Title: rpmH, Large ribosomal subunit protein bL34 in Pseudomonas aeruginosa [P29436]

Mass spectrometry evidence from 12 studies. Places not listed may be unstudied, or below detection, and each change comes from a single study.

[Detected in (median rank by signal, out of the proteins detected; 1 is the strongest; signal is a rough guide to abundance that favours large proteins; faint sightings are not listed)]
cultured cells (Pseudomonas aeruginosa with Pseudomonas phage phiKZ) [rank 110 of 3000 (2 studies, 11 to 220)]
cultured cells [rank 250 of 2900 (8 studies, middle half 140 to 490)]
cultured cells (Pseudomonas aeruginosa with Pseudomonas phage WCHPA-P1) [rank 640 of 3400 (1 study)]

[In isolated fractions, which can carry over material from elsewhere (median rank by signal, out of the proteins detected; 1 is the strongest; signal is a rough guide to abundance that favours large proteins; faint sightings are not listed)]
cultured cells, soluble fraction [rank 23 of 2200 (1 study)]
cultured cells, membranes [rank 36 of 3600 (1 study)]

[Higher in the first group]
oxaborole-resistant mutant 11 vs wild type [Pseudomonas aeruginosa cultured in LB medium to early stationary phase]: 1.7-fold (n=4)